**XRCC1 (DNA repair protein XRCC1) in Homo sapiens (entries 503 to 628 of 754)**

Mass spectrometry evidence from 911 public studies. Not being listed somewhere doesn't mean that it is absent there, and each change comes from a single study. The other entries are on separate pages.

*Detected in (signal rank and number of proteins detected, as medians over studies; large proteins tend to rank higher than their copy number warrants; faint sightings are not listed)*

* stem cell-derived cardiomyocyte aggregates; no. 2700 of 4000 (1 study)
* transplanted colon organoids; no. 3500 of 6700 (1 study)
* HFF-1 cells (Homo sapiens with Human betaherpesvirus 5); no. 3000 of 5100 (1 study)
* dental pulp stem cells; no. 2800 of 4400 (1 study)
* intermediate monocytes; no. 2800 of 4100 (1 study)
* nasal mucosa; no. 2800 of 4000 (1 study)
* synovial membrane; no. 3700 of 7000 (1 study)
* dermal lymphatic endothelial cells; no. 3000 of 4600 (1 study)
* 143B cells; no. 3000 of 4500 (1 study)
* germinal vesicle oocytes; no. 3500 of 6000 (1 study)
* vertebra; no. 3400 of 5700 (1 study)
* skin; no. 3100 of 4700 (1 study)
* prefrontal cortex; no. 4100 of 8500 (1 study)
* umbilical vein endothelial cells; no. 3400 of 5900 (3 studies, 3200 to 3700)
* HFFF-TERT fibroblasts (Homo sapiens with human cytomegalovirus); no. 3400 of 5800 (1 study)
* induced hepatocytes; no. 3500 of 5900 (1 study)
* myotubes; no. 3100 of 4800 (1 study)
* kidney tubulointerstitium; no. 3700 of 6800 (1 study)
* pancreatic tumor; no. 4200 of 8200 (2 studies, 3900 to 4500)
* A673 cells; no. 3600 of 5900 (2 studies, 3500 to 3600)
* colorectal cancer organoids; no. 3700 of 6300 (2 studies, 3100 to 4300)
* adrenal gland; no. 3900 of 6900 (2 studies, 3500 to 4300)
* microglia; no. 4000 of 7200 (1 study)
* lung tumor; no. 3900 of 6800 (2 studies, 3200 to 4700)
* vertebra bone marrow; no. 3500 of 5400 (1 study)
* organotypic epidermis; no. 3900 of 6700 (1 study)
* bladder cancer cell lines; no. 3400 of 4900 (1 study)
* valve interstitial cells; no. 4300 of 7600 (1 study)
* exocrine pancreas parenchyma; no. 3800 of 5900 (1 study)
* iPSC-derived macrophages; no. 4300 of 7200 (2 studies, 2500 to 6000)
* LGG275 astrocytoma cells; no. 3700 of 5300 (1 study)
* liver; no. 3900 of 6100 (5 studies, 1400 to 4400)
* hepatocytes; no. 3700 of 5200 (1 study)
* placenta barrier model; no. 4300 of 7000 (1 study)
* N/TERT-1 keratinocytes; no. 4300 of 6900 (1 study)
* colon goblet cells; no. 4200 of 6800 (1 study)
* patient-derived tumoroids; no. 4500 of 6600 (1 study)
* skin organoid epidermis; no. 4700 of 7100 (1 study)
* thoracic aorta; no. 4600 of 6800 (1 study)

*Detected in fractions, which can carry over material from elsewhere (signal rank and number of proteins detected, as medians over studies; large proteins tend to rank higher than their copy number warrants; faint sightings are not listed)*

* HEK293 cells, chromatin; no. 400 of 4500 (1 study)
* MDS-L cells, nucleus; no. 330 of 2400 (1 study)
* HEK293T cells, gel filtration complex fractions; no. 280 of 1500 (1 study)
* HL-60 cells, nucleus; no. 360 of 1900 (1 study)
* HAP1 cells, nucleus; no. 420 of 2400 (1 study)
* Jurkat cells, nucleus; no. 410 of 1900 (1 study)
* Huh7 cells, nucleus; no. 660 of 4200 (1 study)
* U2OS cells, nucleus; no. 580 of 3100 (1 study)
* HEK293F cells, nucleus; no. 890 of 5100 (1 study)
* HEK293 cells, nucleoplasm; no. 810 of 3700 (2 studies, 770 to 860)
* LS1034 cells, culture medium; no. 1300 of 5700 (1 study)
* foreskin fibroblasts, nucleus; no. 1300 of 4500 (1 study)
* glioblastoma cells, mitochondria-associated membranes; no. 1800 of 7500 (1 study)
* fibroblasts, nucleus (Homo sapiens with Murine respirovirus); no. 1800 of 6600 (1 study)

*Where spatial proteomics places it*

* nucleus; NCI-H1568 cells, NCI-H1975 cells, NCI-H2009 cells, NCI-H727 cells, U2OS cells, HEK293 cells, SGBS preadipocytes, iNeurons

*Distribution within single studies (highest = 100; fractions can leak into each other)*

* embryoid bodies 100, induced pluripotent stem cells 66, foreskin fibroblasts 39
* HT-29 cells 100, induced pluripotent stem cells 72, RKO cells 35
* THP-1 cells 100, EOL-1 cells 100, HEL92.1.7 cells 97, MOLM-13 cells 97, down to SKM-1 cells 44
* induced pluripotent stem cells 100, iPSC-derived endothelial cells 43, HUVEC 30
* stromal vascular fraction 100, white adipose tissue 50
* K562 cells 100, LPS141 cells 95, MCF7 cells 89, BLM cells 87, down to NCI-H1975 cells 31
* MIA PaCa-2 cells 100, HPAC cells 85, SW1990 cells 84, AsPC-1 cells 42, down to Panc 10.05 cells 40
* GIN8 cells 100, GIN28 cells 78, GIN31 cells 72, astrocytes 47
* KURAMOCHI cells 100, IGROV1 cells 85, A2780 cells 82, SK-OV-3 cells 71, down to ES-2 cells 41
* fractions of neural stem cells: nucleus 100, whole 25, cytosol 16

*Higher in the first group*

* 22Rv1 prostate cancer cells vs benign RWPE-1 cells, both in MEM, in human 22Rv1 prostate cancer cells vs human RWPE-1 benign prostate epithelial cells: 1.5-fold (n=3)
* HIV-1 and SARS-CoV-2 co-infection vs mock, in primary human brain astrocytes cultured from healthy cortical tissue: 1.4-fold (n=3)
* triple-negative breast tumor vs matched adjacent non-tumor tissue, in surgically resected breast tissue from patients with triple-negative breast cancer: 1.7-fold (n=9)
* embryoid bodies vs iPSCs, in embryoid bodies differentiated from human hi12 iPSCs vs human hi12 induced pluripotent stem cells: 1.5-fold (n=3)
* heat shock vs control, in crude chromatin fraction of human HEK293 cells: 3.3-fold (n=3)
* heat shock followed by recovery vs control, in crude chromatin fraction of human HEK293 cells: 2.7-fold (n=3)
* miR-940 overexpression vs control pre-miR transfection, in human HT-1080 fibrosarcoma cells: 1.7-fold (n=4)
* 25 µM mitragynine (24 h) vs DMSO vehicle, in human HT-29 colorectal adenocarcinoma cells: 1.6-fold (n=5)
* 50 µM mitragynine (24 h) vs DMSO vehicle, in human HT-29 colorectal adenocarcinoma cells: 1.7-fold (n=5)
* iPSC 201B7 vs parental dermal fibroblasts, in human induced pluripotent stem cells 201B7 vs human dermal fibroblasts HDF1388 in culture: 3.7-fold (n=3)
* hepatocellular carcinoma tumor vs adjacent non-tumor tissue, in liver tissue from patients with hepatocellular carcinoma: 3.5-fold (n=124)
* lymphocyte-rich hepatocellular carcinoma vs adjacent normal tissue, in formalin-fixed paraffin-embedded liver tissue from patients with hepatocellular carcinoma: quantified only in lymphocyte-rich HCC (n=13)
* MALAT1 knockdown vs negative control, in human LM3 hepatocellular carcinoma cells: 1.6-fold (n=3)
* co-culture with neural progenitor cells vs spheroids alone, in human MCF-7 breast cancer cells FACS-sorted from 3D spheroids: 1.4-fold (n=4)
* 3T3-L1A-derived extracellular vesicles (2 µg/ml, 48 h) vs untreated, in human MCF-7 breast cancer cells: 1.6-fold (n=9)
* MDA-MB-231 triple-negative breast cancer cells vs non-tumorigenic MCF-10A cells, in human MDA-MB-231 breast cancer cells vs human MCF-10A breast epithelial cells: 3.2-fold (n=9)
* CAF-induced MDSC vs immature dendritic cells, in monocyte-derived myeloid cells from healthy human blood donors: quantified only in CAF-induced MDSC (n=3)
* day 21 neural stem cells vs day 0 iPSCs, in 3D neural stem cell spheroids derived from human SBAD2 iPSCs by neural induction vs human SBAD2 induced pluripotent stem cells: 1.5-fold (n=5)
* prostratin vs untreated, in human U1 promonocytic cells latently infected with HIV-1: 1.3-fold (n=3)
* DON plus prostratin vs untreated, in human U1 promonocytic cells latently infected with HIV-1: 1.4-fold (n=3)
* TNF plus Smac mimetic plus IDN-6556 (7 h) vs untreated, in culture supernatant of human U937 cells: quantified only in necroptosis 7h (n=4)

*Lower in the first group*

* 6 Gy irradiation (48 h) vs untreated, in PBRM1 knockout cells, in human 1BR3-hTERT immortalized fibroblasts: 1.4-fold (n=2)
* actinomycin D + nutlin-3a vs untreated, in human A549 lung carcinoma cells (lysate): 1.8-fold (n=3)
* osteogenic induction for 14 days vs growth medium (day 0), mock control cells, in human ASC/TERT1 adipose-derived mesenchymal stem cells carrying an empty vector: 1.8-fold (n=3)
* EBV infection (2 days) vs uninfected, in primary B cells isolated from human peripheral blood and cultured: 1.4-fold (n=3)
* EBV infection (4 days) vs uninfected, in primary B cells isolated from human peripheral blood and cultured: 1.3-fold (n=3)
* EBV infection (14 days) vs uninfected, in primary B cells isolated from human peripheral blood and cultured: 1.3-fold (n=3)
* hESC-macrophage engraftment vs no macrophages, day 14, in engineered cardiac microtissues from human embryonic stem cell-derived cardiomyocytes and fibroblasts: 1.6-fold (n=9)
* doxycycline-induced EWSR1-ERG knockdown vs untreated, in human CHLA-25 Ewing sarcoma cells with doxycycline-inducible EWSR1-ERG shRNA: 2-fold (n=3)
* cortical organoids (IDMA medium) vs undifferentiated iPSCs, in 10-week cortical organoids differentiated from human induced pluripotent stem cells vs human induced pluripotent stem cells (UCLiOO017-A-1 line): 1.7-fold (n=3)
* cortical organoids (BrainPhys medium) vs undifferentiated iPSCs, in 10-week cortical organoids differentiated from human induced pluripotent stem cells vs human induced pluripotent stem cells (UCLiOO017-A-1 line): 4.1-fold (n=3)
* 120 days of differentiation vs undifferentiated stem cells, in human neocortex-derived neuroepithelial stem cell cultures: 1.6-fold (n=2)
* rosiglitazone vs solvent control, in adipocytes differentiated in culture from stromal vascular fraction cells of human subcutaneous adipose tissue: 1.7-fold (n=7)
* gefitinib-resistant HCC827/GR vs parental HCC827, in human HCC827 lung adenocarcinoma cells: 1.6-fold (n=3)
* day 12 of hepatogenic differentiation vs day 0 undifferentiated, in human induced pluripotent stem cells undergoing hepatogenic differentiation: 1.8-fold (n=4)
* day 12 of HC3X differentiation vs day 0 undifferentiated, in human induced pluripotent stem cells undergoing hepatogenic differentiation: 1.8-fold (n=4)
* day 20 of HC3X differentiation vs day 0 undifferentiated, in human induced pluripotent stem cells undergoing hepatogenic differentiation: 2.1-fold (n=4)
* Inflachromene (5 days) vs untreated, in proliferative early-passage human IMR90 lung fibroblasts: 2.4-fold (n=3)
* replicative senescence vs proliferative cells, in human IMR90 lung fibroblasts: 1.5-fold (n=4)
* Ngn2-induced neurons (18 days) vs hiPSCs, in human hiPSC-derived Ngn2-induced neurons vs human hiPSCs: 2.7-fold (n=2)
* day 4 vs day 0 of neuronal differentiation, in H9 human embryonic stem cells differentiating into induced neurons by NGN2 induction: 1.3-fold (n=2)
* day 6 vs day 0 of neuronal differentiation, in H9 human embryonic stem cells differentiating into induced neurons by NGN2 induction: 1.3-fold (n=2)
* 9 days of differentiation vs undifferentiated iPSCs, in human iPSC-derived NGN2-induced glial-free excitatory neurons (igNeurons) differentiated from iPSCs: 1.5-fold (n=3)
* day 40 neurons vs undifferentiated iPSCs, in human iPSC-derived NGN2-induced glial-free excitatory neurons (igNeurons) differentiated from iPSCs: 2-fold (n=3)
* iPSC-derived endothelial cells (day 21) vs undifferentiated iPSCs, in human iPSC-derived endothelial cells vs human induced pluripotent stem cells: 2.2-fold (n=3)
* day 17 of differentiation vs day 0, in human induced pluripotent stem cells differentiated into keratinocytes in culture: 1.6-fold (n=5)
* day 14 of neuronal differentiation vs undifferentiated iPSCs, in human KOLF2.1J iPSCs differentiated into neurons in culture: 1.7-fold (n=5)
* day 21 of neuronal differentiation vs undifferentiated iPSCs, in human KOLF2.1J iPSCs differentiated into neurons in culture: 1.7-fold (n=5)
* day 28 of neuronal differentiation vs undifferentiated iPSCs, in human KOLF2.1J iPSCs differentiated into neurons in culture: 2.1-fold (n=5)
* day 17 of differentiation vs day 0 iPSCs, in human Ff-I01 iPSCs differentiated into hepatocyte-like cells in 2D culture: 1.5-fold (n=2)
* day 21 of differentiation vs day 0 iPSCs, in human Ff-I01 iPSCs differentiated into hepatocyte-like cells in 2D culture: 1.6-fold (n=3)
* chronic BRAF-inhibitor resistant vs parental, both DMSO-treated, in human K029A melanoma cells: 1.3-fold (n=3)
* heat shock (0 h recovery) vs mock shock, in NP-40-soluble proteins of human K562 cells: 1.5-fold (n=3)
* heat shock (1 h recovery) vs mock shock, in NP-40-soluble proteins of human K562 cells: 1.6-fold (n=3)
* heat shock (2 h recovery) vs mock shock, in NP-40-soluble proteins of human K562 cells: 1.4-fold (n=3)
* heat shock (3 h recovery) vs mock shock, in NP-40-soluble proteins of human K562 cells: 1.4-fold (n=3)
* palbociclib (7 days) vs DMSO, in serum-containing medium, in human MDA-MB-231 breast cancer cells: 1.7-fold (n=2)
* palbociclib (7 days) vs DMSO, serum-free medium for the last 24 h, in human MDA-MB-231 breast cancer cells: 1.6-fold (n=3)
* MEK inhibitor (72 h) vs DMSO, in human high-grade serous ovarian cancer cells: 1.7-fold (n=3)
* day 59 duct-like organoids vs day 13 pancreatic progenitors, in pancreatic cells differentiated in vitro from human embryonic stem cell line HUES8: 1.5-fold (n=3)
* day 8 vs day 0 of neuronal induction, 2D culture, in human ReNcell neural stem cells differentiated into neurons: 1.6-fold (n=2)
* day 18 vs day 0 of neuronal induction, 2D culture, in human ReNcell neural stem cells differentiated into neurons: 1.8-fold (n=2)